## Phosphoinositide-3-kinase-interacting protein 1 (Pik3ip1) in Mus musculus

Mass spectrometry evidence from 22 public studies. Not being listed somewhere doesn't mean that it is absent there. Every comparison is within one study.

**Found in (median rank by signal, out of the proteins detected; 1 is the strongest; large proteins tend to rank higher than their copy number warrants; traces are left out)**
* cerebrospinal fluid	rank 110 of 1100 (7 studies, 69 to 170)
* amniotic fluid	rank 370 of 530 (1 study)
* mast cells	rank 2100 of 6600 (1 study)
* nucleus pulposus	rank 2700 of 4300 (1 study)
* heart	rank 3500 of 5300 (2 studies, 3100 to 3800)
* podocytes	rank 5000 of 7400 (1 study)

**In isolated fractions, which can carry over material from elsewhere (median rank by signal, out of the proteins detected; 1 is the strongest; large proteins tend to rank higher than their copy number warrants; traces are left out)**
* 8661 pancreatic cancer cells, culture medium	rank 390 of 2600 (1 study)
* 9091 pancreatic cancer cells, culture medium	rank 540 of 2700 (1 study)
* astrocytes, culture medium	rank 830 of 3400 (1 study)
* pancreatic cancer cells, culture medium	rank 800 of 2800 (1 study)

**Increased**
* conditioned medium of lethally irradiated mouse 3T3-J2 fibroblast feeder cells | low-quality vs standard-quality feeder layer, medium at 16 h | 2.1× (n=3)

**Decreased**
* conditioned medium of lethally irradiated mouse 3T3-J2 fibroblast feeder cells | low-quality vs standard-quality feeder layer, medium at 6 h | 2.1× (n=3)
* cytoplasmic fraction of bone marrow cells from INR leukemic mice co-cultured with bone marrow endothelial cells | Compound 27 Elovl1 inhibitor (5 days) vs vehicle | 1.7× (n=3)
* membrane fraction of bone marrow cells from INR leukemic mice co-cultured with bone marrow endothelial cells | Compound 27 Elovl1 inhibitor (7 days) vs vehicle | 3.7× (n=3)
* primary CD4+ T cells from mice transduced with an empty vector | CD3/CD28 activation for 24 h vs non-stimulated, empty vector | quantified only in Control unstimulated (n=4)
* primary CD4+ T cells from mice transduced with an empty vector | CD3/CD28 activation for 48 h vs non-stimulated, empty vector | quantified only in Control unstimulated (n=4)
* CD8+ T cells from wild-type mice | CD3/CD28 stimulation for 48 h vs not stimulated, Foxk1 knockout | quantified only in KO unstimulated (n=4)
* cultured primary mouse mast cells | IL-4 and IL-33 vs untreated | 1.9× (n=4)
* cultured primary mouse mast cells | IgE, IL-4 and IL-33 vs untreated | 2.7× (n=4)
* conditioned medium of cultured pancreatic cancer cells derived from KPCP mouse tumors | BB94 vs DMSO | 4.9× (n=3)

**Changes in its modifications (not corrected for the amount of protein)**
* S112 O-GalNAc glycosylation (Q7TMJ8): submandibular gland of six-month-old female mice | Galnt3 knockout vs wild type | 1.6× lower (n=2)
* S55 phosphorylation (Q7TMJ8): ULK1/ULK2 double knockout mouse embryonic fibroblasts | HBSS starvation (1 h) vs fed DMEM, in ULK1-re-expressing cells | 2.1× higher (n=5)